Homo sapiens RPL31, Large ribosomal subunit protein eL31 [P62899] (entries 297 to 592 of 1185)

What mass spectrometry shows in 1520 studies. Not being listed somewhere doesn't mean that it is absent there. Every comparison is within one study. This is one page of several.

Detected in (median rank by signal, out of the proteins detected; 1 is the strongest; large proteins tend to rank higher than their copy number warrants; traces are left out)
- MOLM-13 cells — no. 410 of 5800 (3 studies, 130 to 990)
- WM239A cells — no. 450 of 7200 (1 study)
- SUP-T1 cells — no. 280 of 2700 (2 studies, 200 to 350)
- carotid atherosclerotic plaque — no. 360 of 4400 (1 study)
- U251 cells — no. 400 of 5400 (3 studies, 200 to 400)
- Calu-3 cells — no. 460 of 7400 (2 studies, 91 to 840)
- H4 neuroglioma cells — no. 320 of 3500 (1 study)
- metastatic pancreatic ductal adenocarcinoma tumor — no. 450 of 7000 (1 study)
- SeAx cells — no. 320 of 3500 (1 study)
- SK-N-SH cells (Homo sapiens with West Nile virus) — no. 300 of 3200 (1 study)
- skin-derived mast cells — no. 350 of 4100 (1 study)
- A549 cells — no. 430 of 6200 (32 studies, middle half 220 to 680)
- SIG-M5 cells — no. 420 of 5800 (1 study)
- CaOV3 cells — no. 390 of 5000 (1 study)
- OVCAR-8 cells — no. 430 of 6000 (3 studies, 31 to 2200)
- CD8+ T cells — no. 270 of 2400 (4 studies, 120 to 520)
- fibroblasts — no. 420 of 5700 (6 studies, 220 to 1400)
- gingival epithelial cells — no. 190 of 1100 (1 study)
- Mast97 cells — no. 520 of 8700 (1 study)
- H1975 cells — no. 310 of 3000 (1 study)
- fibroblastic foci — no. 250 of 2000 (2 studies, 150 to 350)
- podocytes — no. 290 of 2700 (2 studies, 200 to 380)
- pericytes — no. 450 of 6500 (1 study)
- MDA-MB-231 cells — no. 360 of 4200 (39 studies, middle half 200 to 510)
- ReN-derived astrocytes — no. 280 of 2300 (1 study)
- KM12C cells — no. 470 of 6800 (1 study)
- RPTEC/TERT1 cells — no. 330 of 3300 (2 studies, 230 to 430)
- KM12L4a cells — no. 430 of 5600 (1 study)
- AML blasts — no. 440 of 5800 (2 studies, 97 to 770)
- naive B cells — no. 330 of 3300 (2 studies, 140 to 520)
- HFFF2 cells — no. 470 of 6700 (1 study)
- BE(2)-C cells — no. 430 of 5400 (2 studies, 100 to 750)
- KG-1 cells — no. 450 of 6000 (1 study)
- HepAD38 cells — no. 380 of 4400 (1 study)
- EA.hy926 cells — no. 520 of 7900 (2 studies, 310 to 720)
- HPDE cells — no. 290 of 2500 (1 study)
- UT-7 cells — no. 450 of 5900 (1 study)
- bile duct — no. 310 of 2800 (2 studies, 190 to 420)
- pancreatic tumor — no. 530 of 8200 (2 studies, 380 to 690)
- HK-2 cells — no. 400 of 4600 (2 studies, 140 to 650)
- HFF-1 cells (Homo sapiens with Human betaherpesvirus 5) — no. 420 of 5100 (1 study)
- AML cells — no. 450 of 5800 (4 studies, 63 to 2200)
- PLB-985 cells — no. 450 of 5900 (1 study)
- pericytes (Homo sapiens with Human immunodeficiency virus 1 with Severe acute respiratory syndrome coronavirus 2) — no. 480 of 6500 (1 study)
- MCF7 cells — no. 380 of 4200 (36 studies, middle half 210 to 750)
- vertebra — no. 450 of 5700 (1 study)
- SKM-1 cells — no. 460 of 6000 (1 study)
- HFFF-TERT fibroblasts (Homo sapiens with Vaccinia virus) — no. 500 of 6900 (2 studies, 440 to 560)
- lung — no. 370 of 3900 (8 studies, middle half 220 to 640)
- bone marrow mesenchymal stromal cells — no. 420 of 4800 (2 studies, 270 to 560)
- SK-N-SH cells — no. 340 of 3300 (1 study)
- HFFF-TERT fibroblasts — no. 500 of 6900 (2 studies, 440 to 560)
- SU.86.86 cells — no. 540 of 7900 (1 study)
- THP-1 cells (Homo sapiens with Semliki Forest virus) — no. 420 of 4900 (1 study)
- pancreatic cancer cells — no. 480 of 6300 (3 studies, 52 to 1100)
- iPSC-derived myoblasts — no. 460 of 5700 (1 study)
- 3D bone model — no. 350 of 3300 (1 study)
- medial ganglionic eminence — no. 170 of 760 (1 study)
- breast tumor — no. 350 of 3200 (9 studies, middle half 180 to 510)
- HaCaT cells (Homo sapiens with Human alphaherpesvirus 1) — no. 470 of 5800 (1 study)
- EOL-1 cells — no. 470 of 5900 (1 study)
- Ewing sarcoma cells — no. 530 of 7300 (1 study)
- ME-1 cells — no. 470 of 5800 (1 study)
- ovary — no. 370 of 3600 (2 studies, 360 to 380)
- ERα-CALUX cells — no. 430 of 4700 (1 study)
- primary hepatocytes — no. 440 of 4900 (3 studies, 430 to 1000)
- B cells — no. 340 of 2900 (3 studies, 160 to 850)
- Flp-In T-REx 293 cells — no. 570 of 8300 (1 study)
- Mono-Mac-6 cells — no. 480 of 6000 (1 study)
- 293T cells — no. 460 of 5400 (2 studies, 320 to 600)
- epithelium overlying fibroblastic foci — no. 320 of 2500 (1 study)
- PL-21 cells — no. 480 of 5700 (1 study)
- pericytes (Homo sapiens with Severe acute respiratory syndrome coronavirus 2) — no. 510 of 6500 (1 study)
- SW480 cells — no. 510 of 6500 (9 studies, middle half 160 to 580)
- N/TERT keratinocytes — no. 440 of 4700 (1 study)
- MRC-5 cells (Homo sapiens with Simian adenovirus Y25 with Severe acute respiratory syndrome coronavirus 2) — no. 490 of 5900 (1 study)
- iPSC-derived cardiomyocytes — no. 490 of 6000 (7 studies, 210 to 2300)
- cortical plate — no. 320 of 2600 (1 study)
- tumor — no. 510 of 6200 (1 study)
- 1321N1 cells — no. 670 of 11000 (1 study)
- OCI-AML5 cells — no. 490 of 5900 (1 study)
- cardiac organoids — no. 470 of 5200 (2 studies, 240 to 700)
- Ishikawa cells — no. 480 of 5400 (2 studies, 230 to 720)
- HFE145 cells — no. 320 of 2400 (1 study)
- pancreatic stellate cells — no. 340 of 2600 (2 studies, 250 to 420)
- DLD-1 cells — no. 400 of 3800 (9 studies, middle half 200 to 530)
- iPSC-derived midbrain dopaminergic neurons — no. 540 of 6800 (2 studies, 510 to 580)
- THP-1 cells — no. 450 of 4600 (18 studies, middle half 170 to 610)
- differentiated SH-SY5Y cells — no. 240 of 1300 (1 study)
- H4 cells — no. 480 of 5100 (1 study)
- 786-O cells — no. 310 of 2200 (1 study)
- 293T cells (Homo sapiens with Severe acute respiratory syndrome coronavirus 2) — no. 580 of 7600 (1 study)
- monocyte-derived macrophages — no. 440 of 4300 (9 studies, middle half 360 to 680)
- ventricular zone — no. 340 of 2600 (1 study)
- dermal microvascular endothelial cells — no. 550 of 6700 (2 studies, 310 to 790)
- pelvis bone marrow — no. 500 of 5500 (1 study)
- teratoma — no. 400 of 3400 (1 study)
- KURAMOCHI cells — no. 490 of 5100 (1 study)
- BJ fibroblasts — no. 340 of 2500 (1 study)
- articular cartilage — no. 430 of 3800 (2 studies, 400 to 450)
- THP-1 cells (Homo sapiens with Mycobacterium marinum) — no. 380 of 3100 (1 study)
- adrenal gland — no. 550 of 6300 (3 studies, 320 to 1100)
- SW480 and SW620 cells — no. 420 of 3700 (1 study)
- head and neck squamous cell carcinoma tumor — no. 660 of 9200 (1 study)
- GAMG cells — no. 580 of 7000 (2 studies, 360 to 800)
- ascending colon — no. 330 of 2300 (1 study)
- glioblastoma cells — no. 490 of 5000 (6 studies, 100 to 1800)
- SUIT-2 cells — no. 340 of 2300 (2 studies, 320 to 350)
- 2102Ep cells — no. 400 of 3200 (1 study)
- intestine — no. 340 of 2400 (2 studies, 170 to 520)
- pancreatic islets — no. 480 of 4700 (3 studies, 140 to 660)
- ovarian carcinoma — no. 470 of 4400 (1 study)
- SGBS preadipocytes — no. 360 of 2600 (1 study)
- lateral ganglionic eminence — no. 200 of 770 (1 study)
- HCC827 cells — no. 480 of 4500 (2 studies, 370 to 580)
- COR-L24 cells — no. 660 of 8500 (1 study)
- small airway — no. 370 of 2600 (1 study)
- SaOS-2 cells — no. 520 of 5400 (2 studies, 360 to 690)
- C1R cells — no. 340 of 2200 (1 study)
- U1 cells (Homo sapiens with Human immunodeficiency virus 1) — no. 580 of 6400 (1 study)
- MOLT-4 cells — no. 540 of 5600 (2 studies, 160 to 920)
- distal colon — no. 290 of 1600 (1 study)
- N/TERT-1 keratinocytes — no. 600 of 6900 (1 study)
- activated CD4+ T cells — no. 430 of 3400 (1 study)
- trigeminal ganglion — no. 350 of 2300 (1 study)
- Caki-2 cells — no. 340 of 2100 (2 studies, 230 to 440)
- transplanted colon organoids — no. 500 of 4700 (1 study)
- SUM159PT cells — no. 550 of 5600 (6 studies, 70 to 1800)
- meibomian gland carcinoma cells — no. 450 of 3800 (1 study)
- choroid plexus organoids — no. 590 of 6300 (1 study)
- ACHN cells — no. 430 of 3400 (1 study)
- 451Lu cells — no. 470 of 4000 (1 study)
- U2OS cells — no. 520 of 4800 (20 studies, middle half 240 to 1000)
- prostate — no. 370 of 2500 (3 studies, 220 to 920)
- cancer cell lines — no. 620 of 6900 (2 studies, 24 to 1200)
- HPB-ALL cells — no. 430 of 3200 (1 study)
- iPSC-derived macrophages — no. 500 of 4500 (4 studies, 140 to 2200)
- colorectal tumor — no. 540 of 5100 (4 studies, 280 to 810)
- CD8+ T cell clones — no. 400 of 2800 (1 study)
- frontal lobe — no. 410 of 3000 (1 study)
- low-grade serous ovarian carcinoma cell lines — no. 560 of 5500 (1 study)
- intracellular in epithelial cells (Pseudomonas aeruginosa with Homo sapiens) — no. 490 of 4200 (1 study)
- proximal colon — no. 300 of 1600 (1 study)
- enteroids — no. 610 of 6300 (1 study)
- HSMM-C3 cells — no. 490 of 4100 (1 study)
- naive T cells — no. 560 of 5400 (1 study)
- Huh7 cells (Homo sapiens with Dengue virus) — no. 330 of 1800 (1 study)
- induced regulatory T cells — no. 460 of 3500 (1 study)
- mammary xenograft tumor (Homo sapiens with Mus musculus) — no. 700 of 8100 (1 study)
- epidermis — no. 300 of 1400 (4 studies, 190 to 520)
- granulosa cells — no. 490 of 4000 (4 studies, 230 to 1200)
- amniotic fluid cells — no. 410 of 2700 (1 study)
- A549 cells (Homo sapiens with Influenza B virus) — no. 570 of 5300 (1 study)
- myocardium — no. 420 of 2800 (1 study)
- NCI-H838 cells — no. 440 of 3100 (1 study)
- OKF6/TERT1 cells — no. 500 of 4100 (1 study)
- valve interstitial cells — no. 680 of 7600 (1 study)
- skin fibroblasts — no. 500 of 4100 (7 studies, 200 to 2600)
- KG-1a cells — no. 610 of 6000 (1 study)
- bronchial epithelial cells (Homo sapiens with Severe acute respiratory syndrome coronavirus 2) — no. 580 of 5400 (1 study)
- pancreatic stroma — no. 360 of 2000 (1 study)
- PL45 cells — no. 400 of 2500 (1 study)
- myoblasts — no. 410 of 2700 (2 studies, 400 to 420)
- striatum — no. 230 of 840 (1 study)
- KM12SM cells — no. 650 of 6700 (1 study)
- MOLT-16 cells — no. 460 of 3400 (1 study)
- CCRF-CEM cells — no. 480 of 3600 (1 study)
- hepatic stellate cells — no. 640 of 6400 (1 study)
- HFFF-TERT fibroblasts (Homo sapiens with human cytomegalovirus) — no. 610 of 5800 (1 study)
- triple-negative breast cancer cells — no. 380 of 2300 (1 study)
- chorionic villus — no. 210 of 680 (1 study)
- RS4;11 cells — no. 620 of 5800 (1 study)
- thymus — no. 450 of 3100 (1 study)
- BxPC-3 cells — no. 400 of 2400 (1 study)
- foreskin fibroblasts — no. 450 of 3000 (3 studies, 160 to 1400)
- amnion — no. 380 of 2100 (1 study)
- SK-MEL-239 cells — no. 560 of 4700 (1 study)
- KM12 cells — no. 620 of 5500 (2 studies, 400 to 830)
- Kasumi-1 cells — no. 560 of 4500 (3 studies, 220 to 1100)
- low-density neutrophils — no. 480 of 3200 (1 study)
- bronchial epithelial cells (Homo sapiens with Severe acute respiratory syndrome-related coronavirus) — no. 620 of 5400 (1 study)
- circulating osteoprogenitor cells — no. 450 of 2900 (1 study)
- dorsal subventricular zone — no. 230 of 770 (1 study)
- HPAF-II cells — no. 520 of 3800 (2 studies, 490 to 550)
- BEAS-2B cells — no. 600 of 5100 (2 studies, 110 to 1100)
- Hs 766T cells — no. 410 of 2400 (2 studies, 370 to 460)
- kidney organoids — no. 530 of 3800 (2 studies, 370 to 690)
- thrombus — no. 410 of 2300 (1 study)
- stem cell-derived cardiomyocyte aggregates — no. 540 of 4000 (1 study)
- jejunum — no. 110 of 160 (1 study)
- placenta barrier model — no. 720 of 7000 (1 study)
- WPMY-1 cells — no. 480 of 3100 (1 study)
- iPSC-derived cardioids — no. 580 of 4600 (1 study)
- A673 cells — no. 670 of 5900 (2 studies, 400 to 930)
- chronic lymphocytic leukemia cells — no. 540 of 3800 (3 studies, 340 to 2000)
- SNU-475 cells — no. 280 of 1000 (1 study)
- synovial fibroblasts — no. 560 of 4100 (2 studies, 440 to 670)
- RH36 cells — no. 570 of 4300 (1 study)
- BT40 cells — no. 600 of 4600 (1 study)
- intervertebral disc (Homo sapiens with Mycobacterium tuberculosis) — no. 330 of 1400 (1 study)
- HPAC cells — no. 430 of 2400 (3 studies, 140 to 440)
- MKN45 cells — no. 440 of 2400 (1 study)
- Caco-2 cells — no. 620 of 4900 (6 studies, 300 to 1200)
- liver spheroids — no. 540 of 3700 (2 studies)
- SW620 cells — no. 630 of 5000 (6 studies, 96 to 880)
- thoracic aorta — no. 730 of 6800 (1 study)
- BT-20 cells — no. 690 of 6000 (2 studies, 75 to 1300)
- cerebellar white matter — no. 270 of 890 (1 study)
- pancreatic ductal adenocarcinoma cells — no. 340 of 1400 (1 study)
- CHME3 cells — no. 550 of 3800 (1 study)
- MEL202 R625G-DEG cells — no. 800 of 7900 (1 study)
- H226 cells — no. 500 of 3100 (1 study)
- RPMI-8226 cells — no. 630 of 4900 (3 studies, 150 to 840)
- P12-ICHIKAWA cells — no. 520 of 3300 (1 study)
- HBEC3-KT cells — no. 620 of 4600 (1 study)
- CFPAC-1 cells — no. 430 of 2200 (2 studies, 410 to 440)
- medulloblastoma — no. 800 of 7700 (2 studies, 410 to 1200)
- Caki-1 cells — no. 430 of 2200 (3 studies, 130 to 650)
- KBM-7 cells — no. 790 of 7500 (1 study)
- HepaRG cells — no. 430 of 2200 (3 studies, 420 to 810)
- CA1 region of hippocampus — no. 670 of 5300 (1 study)
- KMS-34 cells — no. 630 of 4700 (1 study)
- bone marrow-derived mesenchymal stromal cells — no. 240 of 650 (1 study)
- RMG-1 cells — no. 460 of 2500 (1 study)
- bone marrow stromal cells — no. 490 of 2800 (2 studies, 380 to 600)
- ECRF24 cells — no. 530 of 3300 (1 study)
- olfactory bulb — no. 540 of 3300 (1 study)
- CD3+ T cells — no. 520 of 3100 (1 study)
- MDA-MB-436 cells — no. 380 of 1600 (1 study)
- cerebellar cortex — no. 260 of 790 (1 study)
- Ewing sarcoma xenograft tumors (Homo sapiens with Mus musculus) — no. 700 of 5600 (1 study)
- air-liquid interface bronchial epithelial cultures (Homo sapiens with Rhinovirus C) — no. 410 of 1900 (1 study)
- HK-2 cells (Homo sapiens with Severe acute respiratory syndrome coronavirus 2) — no. 620 of 4300 (1 study)
- coronary artery smooth muscle cells — no. 600 of 4000 (1 study)
- Huh7 cells (Homo sapiens with MERS coronavirus) — no. 780 of 6900 (1 study)
- Huh7 cells (Homo sapiens with Poliovirus) — no. 400 of 1800 (1 study)
- endometrium — no. 600 of 4000 (1 study)
- NUGC-4 cells — no. 460 of 2300 (1 study)
- colon organoids — no. 550 of 3300 (3 studies, 510 to 760)
- cerebral organoids — no. 700 of 5400 (9 studies, middle half 550 to 830)
- glomeruli — no. 410 of 1900 (3 studies, 360 to 1300)
- bone marrow plasma cells — no. 670 of 4900 (2 studies, 440 to 900)
- pelvis — no. 710 of 5400 (1 study)
- A1847 cells — no. 640 of 4400 (1 study)
- neuroblastoma cells — no. 460 of 2300 (2 studies, 350 to 570)
- lymph node — no. 430 of 2000 (1 study)
- high-grade glioma — no. 570 of 3500 (2 studies, 280 to 850)
- iPSC-derived microglia — no. 670 of 4800 (4 studies, 310 to 1100)
- myoblasts (Homo sapiens with Zika virus) — no. 560 of 3300 (1 study)
- luminal progenitor cells — no. 740 of 5800 (1 study)
- fibroblasts (Homo sapiens with Human betaherpesvirus 5) — no. 810 of 6900 (1 study)
- ML-2 cells — no. 740 of 5800 (1 study)
- LS174T cells — no. 670 of 4700 (2 studies, 570 to 780)
- alveoli — no. 370 of 1400 (1 study)
- hESC-derived organoids — no. 840 of 7200 (1 study)
- Huh7 cells (Homo sapiens with Severe acute respiratory syndrome coronavirus 2) — no. 770 of 5900 (2 studies, 750 to 780)
- BeWo b30 cells — no. 640 of 4000 (1 study)
- gingival crevicular fluid (Homo sapiens with microbial community) — no. 500 of 2500 (1 study)
- A549 cells (Homo sapiens with Severe acute respiratory syndrome coronavirus 2) — no. 640 of 4100 (4 studies, 160 to 1300)
- hepatocytes — no. 600 of 3500 (7 studies, 270 to 990)
- MO3.13 cells — no. 410 of 1700 (2 studies, 220 to 600)
- Capan-2 cells — no. 500 of 2400 (3 studies, 440 to 720)
- mesangial cells — no. 840 of 6800 (1 study)
- entorhinal cortex — no. 700 of 4800 (1 study)
- neural stem cell spheroids — no. 520 of 2600 (1 study)
- bone marrow leukemic blasts — no. 480 of 2200 (1 study)
- SNU-C5 cells (Homo sapiens with Escherichia coli) — no. 980 of 9100 (1 study)
- peripheral blood leukemia cells — no. 780 of 5600 (3 studies, 640 to 870)
- SU-DIPGXIII cells — no. 530 of 2600 (1 study)
- pancreatic duct-like organoids — no. 750 of 5200 (2 studies, 640 to 870)
- Huh7 cells (Homo sapiens with SARS coronavirus) — no. 840 of 6500 (1 study)
- MKL-1 cells (Homo sapiens with Merkel cell polyomavirus) — no. 660 of 3900 (1 study)
- gastric tumor tissue immune cells — no. 420 of 1600 (1 study)
- MDA-MB-468 cells — no. 790 of 5600 (5 studies, 540 to 1500)
- HSB-2 cells — no. 610 of 3300 (1 study)
- OSU-CLL cells — no. 310 of 840 (1 study)
- AsPC-1 cells — no. 670 of 4000 (3 studies, 230 to 990)
- diffuse intrinsic pontine glioma cells — no. 540 of 2600 (1 study)
- cerebral cortex — no. 720 of 4600 (6 studies, 230 to 2300)
- liver — no. 730 of 4700 (20 studies, middle half 600 to 910)
- OCI-Ly1 cells — no. 950 of 7900 (1 study)
- terminal ileum — no. 420 of 1500 (1 study)
- SW1990 cells — no. 900 of 7000 (1 study)
- EBC-1 cells — no. 760 of 5000 (2 studies, 230 to 1300)
- brain — no. 740 of 4700 (5 studies, 320 to 1900)
- metastatic tumor — no. 490 of 2100 (1 study)
- RERF-LC-KJ cells — no. 610 of 3300 (1 study)
- perirhinal cortex — no. 760 of 4900 (1 study)
- myotubes — no. 540 of 2500 (3 studies, 150 to 830)
- kidney — no. 610 of 3200 (7 studies, 310 to 1900)
- colorectal cancer organoids — no. 850 of 6200 (3 studies, 600 to 1700)
- CD4+CCR6+ T cells — no. 770 of 5000 (1 study)
- inner foreskin — no. 260 of 580 (1 study)
- ileum — no. 650 of 3500 (1 study)
- SNU-C5 cells — no. 980 of 8000 (1 study)
- A549 cells (Homo sapiens with Simian adenovirus Y25 with Severe acute respiratory syndrome coronavirus 2) — no. 880 of 6400 (1 study)